Title: 5563729 (Aldehyde dehydrogenase domain-containing protein), Aedes aegypti [Q16HB6]

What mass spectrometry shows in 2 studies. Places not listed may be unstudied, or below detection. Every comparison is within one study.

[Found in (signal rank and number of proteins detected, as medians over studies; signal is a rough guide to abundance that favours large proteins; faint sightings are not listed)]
testis (Aedes aegypti with Wolbachia pipientis)  rank 250 of 2400 (1 study)
embryo (Aedes aegypti with Wolbachia pipientis)  rank 250 of 1000 (1 study)
midgut  rank 770 of 2900 (1 study)